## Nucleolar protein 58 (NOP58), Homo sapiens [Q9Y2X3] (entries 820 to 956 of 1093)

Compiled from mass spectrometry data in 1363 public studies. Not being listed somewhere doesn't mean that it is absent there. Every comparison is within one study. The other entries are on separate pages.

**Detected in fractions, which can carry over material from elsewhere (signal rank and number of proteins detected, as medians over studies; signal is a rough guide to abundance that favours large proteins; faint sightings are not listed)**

HEK293T cells, microsomes [#460 of 6400 (1 study)]
MM.1S cells, cell surface [#310 of 2900 (1 study)]
HEK293 cells, nucleus [#200 of 1200 (1 study)]
kidney organoids, extracellular matrix [#350 of 3500 (1 study)]
keratinocytes, integrin adhesion complexes [#230 of 1500 (1 study)]
U2OS cells, microtubule-enriched residue [#330 of 2800 (1 study)]
HL-60 cells, nucleus [#240 of 1600 (2 studies, 110 to 380)]
Huh7 cells, polysomes (Homo sapiens with Zika virus) [#190 of 960 (1 study)]
TOM-1 cells, cell surface [#330 of 2300 (1 study)]
Huh7 cells, polysomes (Homo sapiens with Dengue virus) [#200 of 880 (1 study)]
Huh7 cells, polysomes (Homo sapiens with Poliovirus) [#220 of 990 (1 study)]
virions (Zaire ebolavirus with Homo sapiens) [#410 of 3300 (1 study)]
NCI-H358 cells in decellularized lung scaffold, extracellular matrix extract (Homo sapiens with Rattus norvegicus) [#410 of 3000 (1 study)]
glioblastoma cells, mitochondria-associated membranes [#660 of 7500 (1 study)]
PNT2 cells, membranes [#420 of 3000 (1 study)]
cerebral cortex, sarkosyl-insoluble fraction [#330 of 1800 (1 study)]
KU812 cells, RNA-binding proteome [#290 of 1400 (1 study)]
fetal cortex cerebroids, insoluble extracellular matrix fraction [#390 of 2500 (1 study)]
NGP cells, plasma membrane [#580 of 5500 (1 study)]
SH-SY5Y cells, extracellular neuromelanin-like granules [#350 of 1900 (1 study)]
Huh7 cells, polysomes [#260 of 990 (1 study)]
SK-BR-3 cells, membranes [#420 of 2500 (1 study)]
HEK293T cells, FUS droplets [#430 of 2400 (1 study)]
HCT116 cells, membranes [#430 of 2400 (1 study)]
COLO 205 cells, extracellular vesicles [#420 of 2100 (1 study)]
HF-TERT fibroblasts, cell surface (Homo sapiens with human cytomegalovirus) [#380 of 1700 (1 study)]
Huh7 cells, cytoplasm [#710 of 5700 (1 study)]
K562 cells, lysosomal insoluble fraction [#560 of 3600 (1 study)]
breast cancer bone metastatic cells, Dact1 condensates [#310 of 1100 (1 study)]
plasma cells, cell surface [#560 of 3500 (1 study)]
IMR-90 cells, insoluble fraction [#820 of 7300 (1 study)]
LNCaP cells, extracellular vesicles [#600 of 3800 (1 study)]
MDS-L cells, nucleus [#490 of 2400 (1 study)]
rhabdomyosarcoma cells, membranes [#670 of 4500 (1 study)]
NCCIT cells, membranes [#590 of 3400 (1 study)]
BLaER1 cells, chromatin [#720 of 4800 (1 study)]
metastatic melanoma tissue, extracellular vesicles [#810 of 6000 (1 study)]
SW480 cells, extracellular vesicles [#470 of 2000 (1 study)]
trophectoderm stem cells, nanovesicles [#480 of 2100 (1 study)]
A549 cells, nucleus [#420 of 1500 (1 study)]
kidney tubulointerstitium, extracellular matrix-enriched fraction [#420 of 1500 (1 study)]
kidney organoids, cellular fraction [#690 of 4100 (1 study)]
HBEC34-KT cells, culture medium [#780 of 5000 (1 study)]
brain microvessels, microvessels [#440 of 1600 (1 study)]
HEK293T cells, extracellular vesicles [#740 of 4200 (1 study)]
RPE1 cells, DNA-protein cross-links [#550 of 2200 (1 study)]
K562 cells, NP-40-soluble fraction [#870 of 5400 (1 study)]
16HBE14o- cells, microvesicles [#730 of 3800 (1 study)]
cerebral cortex, microvessels [#930 of 6100 (1 study)]
liver, low-speed pellet [#720 of 3600 (1 study)]
LoVo cells, extracellular vesicles [#560 of 2000 (1 study)]
HEK293 cells, cytosol [#740 of 3500 (1 study)]
HCT116 cells, cytoplasm [#730 of 3200 (1 study)]
SH-SY5Y cells, cell surface [#620 of 2300 (1 study)]
HEK293 cells, polysome fractions 11-20 [#620 of 2300 (1 study)]
fetal cortex cerebroids, soluble ECM fraction [#700 of 2800 (1 study)]
HEK293T cells, mitochondria [#710 of 2700 (1 study)]
MEG-01 cells, secretome [#680 of 2300 (1 study)]
brain microvascular endothelial cells, extracellular vesicles [#760 of 2900 (1 study)]
KE-37 cells, centrosomes [#840 of 3000 (1 study)]
Jurkat cells, extracellular vesicles [#1100 of 4600 (1 study)]
engineered vascular tissue, soluble extract [#1500 of 8100 (1 study)]
LAPC-4 cells, extracellular vesicles [#1200 of 5600 (1 study)]
PC-3 cells, extracellular vesicles [#1000 of 3600 (1 study)]
SK-N-BE(2)-C cells, plasma membrane [#1200 of 4900 (1 study)]
K562 cells, lysosomes [#1100 of 3700 (1 study)]
IMR-5 cells, plasma membrane [#1200 of 4500 (1 study)]
SH-SY5Y cells, plasma membrane [#1300 of 4600 (1 study)]
SK-N-AS cells, plasma membrane [#1300 of 4400 (1 study)]
A549 cells, early endosomes (Homo sapiens with Influenza A virus) [#2200 of 7400 (1 study)]

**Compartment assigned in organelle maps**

nucleus [U2OS cells, NCI-H1568 cells, NCI-H1975 cells, NCI-H2009 cells, NCI-H727 cells, Flp-In 293 cells, MRC-5 cells, iNeurons, CFBE41o- cells]
nucleolus [HEK293 cells, THP-1 cells, HCT116 cells]

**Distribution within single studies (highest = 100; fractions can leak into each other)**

PC-3 cells 100, RERF-LC-KJ cells 18, ABC-1 cells 10
SQ20B cells 100, JSQ-3 cells 99, SCC61 cells 25
induced pluripotent stem cells 100, cortical neurons 90, neural progenitor cells 45
induced pluripotent stem cells 100, embryoid bodies 89, foreskin fibroblasts 57
RKO cells 100, induced pluripotent stem cells 79, HT-29 cells 54
RS4;11 cells cell surface 100, EBV B lymphoblastoid cells cell surface 72, BV-173 cells cell surface 66, SEM cells cell surface 65, down to TOM-1 cells cell surface 44
Kasumi-1 cells 100, HEL92.1.7 cells 91, HL-60 cells 88, PLB-985 cells 87, down to MM6 cells 37
KYSE-270 cells 100, SU.86.86 cells 86, COR-L24 cells 47, TT cells 36
2102Ep cells 100, embryonic stem cells 93, foreskin fibroblasts 44
induced pluripotent stem cells 100, iPSC-derived endothelial cells 28, HUVEC 22
fractions of trophectoderm stem cells: nanovesicles 100, whole 79
stromal vascular fraction 100, white adipose tissue 36, adipocytes 17
HCT116 cells 100, HEK293T cells 82, U2OS cells 69, RPE1 cells 49
fractions of neural stem cells: nucleus 100, cytosol 26, whole 24
MCF10A cells 100, BT-549 cells 80, MDA-MB-231 cells 33
fractions of HEK293T cells: microsomes 100, whole 49, REEP5-positive ER membrane vesicles 49
fractions of MDA-MB-231 cells: small extracellular vesicles 100, blebbisomes 47, large extracellular vesicles 29, motile vesicles 25

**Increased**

purified blood neutrophil granulocytes from humans; chronic granulomatous disease vs healthy: 1.6-fold (n=5)
human bone marrow-derived mesenchymal stromal cells expanded in culture; adipogenic differentiation (14 days) vs undifferentiated: 2-fold (n=5)
surgically resected breast tissue from patients with triple-negative breast cancer; triple-negative breast tumor vs matched adjacent non-tumor tissue: 1.7-fold (n=9)
primary chronic lymphocytic leukemia B cells from peripheral blood of patients, cultured ex vivo; 48 h after BCR stimulation vs before stimulation: 1.6-fold (n=6)
colorectal adenocarcinoma tissue of colorectal cancer patients vs colonic mucosa of colorectal cancer patients; colorectal adenocarcinoma vs matched benign colonic mucosa: 1.6-fold (n=15)
cortical neurons differentiated from human induced pluripotent stem cells vs neural progenitor cells differentiated from human induced pluripotent stem cells; neurons vs neural progenitor cells: 1.9-fold (n=6)
laser-microdissected epithelial cells from human fallopian tube lesions and high-grade serous carcinoma; STIL vs FOXJ1-negative epithelium: 1.8-fold (n=8)
laser-microdissected epithelial cells from human fallopian tube lesions and high-grade serous carcinoma; invasive carcinoma vs FOXJ1-negative epithelium: 2-fold (n=6)
culture medium of human HaCaT keratinocytes; V8 protease (24 h) vs vehicle control: 2.8-fold (n=5)
human HEK293 wild-type cells; hypoxia (1% O2, 1 week) vs normoxia (21% O2): 1.6-fold (n=3)
human HMC3 microglial cells; narciclasine (24 h) vs DMSO: 1.7-fold (n=3)
polysomes isolated from human Huh7 cells; poliovirus (3 h) vs mock: 2.9-fold (n=3)
polysomes isolated from human Huh7 cells; poliovirus (4 h) vs mock: 3.4-fold (n=3)
human hiPSC-derived Ngn2-induced neurons vs human hiPSCs; Ngn2-induced neurons (18 days) vs hiPSCs: 1.5-fold (n=2)
human induced pluripotent stem cells 201B7 vs human dermal fibroblasts HDF1388 in culture; iPSC 201B7 vs parental dermal fibroblasts: 1.8-fold (n=3)
infrarenal abdominal aorta tissue from human adults; aneurysm tissue without thrombus vs control aorta: 7.6-fold (n=5)
human Ff-I01 iPSCs differentiated into hepatocyte-like cells in 2D culture; day 4 of differentiation vs day 0 iPSCs: 1.6-fold (n=2)
human Ff-I01 iPSCs differentiated into hepatocyte-like cells in 2D culture; day 7 of differentiation vs day 0 iPSCs: 1.5-fold (n=3)
human Ff-I01 iPSCs differentiated into hepatocyte-like cells in 2D culture; day 9 of differentiation vs day 0 iPSCs: 1.7-fold (n=3)
human Ff-I01 iPSCs differentiated into hepatocyte-like cells in 2D culture; day 11 of differentiation vs day 0 iPSCs: 1.5-fold (n=3)
human Jurkat T cells; activation for 6 h vs unstimulated: 1.6-fold (n=3)
human MIA PaCa-2 pancreatic cancer cells; JPH203 vs untreated: 1.4-fold (n=3)
human PANC-1 pancreatic cancer cells; PRLX-93936 (500 nM, 10 h) vs DMSO: 1.7-fold (n=3)
human SW620 colorectal cancer cells; oxaliplatin vs untreated, both with OGT knockdown: 1.6-fold (n=3)
laser-microdissected grey matter of temporal cortex from human post-mortem brain; semantic dementia vs non-demented controls: 1.7-fold (n=22)
human THP-1 cells; Semliki Forest virus infection vs mock: 1.5-fold (n=4)
culture supernatant of human THP-1 cells; TNF plus cycloheximide (24 h) vs before treatment: 1.6-fold (n=4)
chromatin fraction of human U2OS cells; H2O2 (60 min) vs untreated: 1.6-fold (n=4)
culture supernatant of human U937 cells; TNF plus Smac mimetic plus IDN-6556 (7 h) vs untreated: 5.2-fold (n=4)
culture supernatant of human U937 cells; IDN-6556 added to TNF plus Smac mimetic (7 h): 3-fold (n=4)

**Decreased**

human 22Rv1 prostate cancer cells vs human RWPE-1 benign prostate epithelial cells; 22Rv1 prostate cancer cells vs benign RWPE-1 cells, both in MEM: 1.7-fold (n=3)
human A375 melanoma cells; A922500 (DGAT1 inhibitor, 72 h) vs untreated: 1.5-fold (n=3)
primary B cells isolated from human peripheral blood and cultured; EBV infection (7 days) vs uninfected: 1.3-fold (n=3)
primary B cells isolated from human peripheral blood and cultured; EBV infection (14 days) vs uninfected: 1.4-fold (n=3)
primary B cells isolated from human peripheral blood and cultured; EBV infection (28 days) vs uninfected: 1.6-fold (n=3)
chromatin fraction of human BLaER1 cells; 24 h after induction vs uninduced, both DMSO vehicle: 2-fold (n=3)
human cerebral organoids derived from stem cells; day 43 vs day 0 of differentiation: 1.3-fold (n=4)
human cerebral organoids derived from stem cells; day 70 vs day 0 of differentiation: 1.3-fold (n=4)
human cerebral organoids derived from stem cells; day 120 vs day 0 of differentiation: 1.3-fold (n=4)
10-week cortical organoids differentiated from human induced pluripotent stem cells vs human induced pluripotent stem cells (UCLiOO017-A-1 line); cortical organoids (BrainPhys medium) vs undifferentiated iPSCs: 1.9-fold (n=3)
cultured human cells; FBL knockdown vs scrambled control, 48 h: 1.7-fold (n=3)
cultured human cells; FBL knockdown vs scrambled control, 96 h: 2-fold (n=3)
cultured human cells; STM METTL3 inhibitor vs DMSO: 1.6-fold (n=4)
conditioned medium of human DiFi colorectal cancer cells; 3D bioreactor vs 2D plate culture, exomeres: quantified only in Exomere 2D (n=3)
microdissected parenchymal regions of pancreas from pancreatic ductal adenocarcinoma patients; neoplastic parenchyma vs histologically healthy acinar parenchyma: 2.1-fold (n=9)
human HCC827 lung adenocarcinoma cells; gefitinib-resistant HCC827/GR vs parental HCC827: 1.8-fold (n=3)
urea-soluble insoluble fraction of human HEK293 cells transfected with huntingtin exon 1 constructs; Httex1 72Q-GFP vs GFP alone: 1.5-fold (n=3)
extracellular vesicles from human HEK-293T cells; TSPAN2 overexpression vs CD63 overexpression: 2.3-fold (n=3)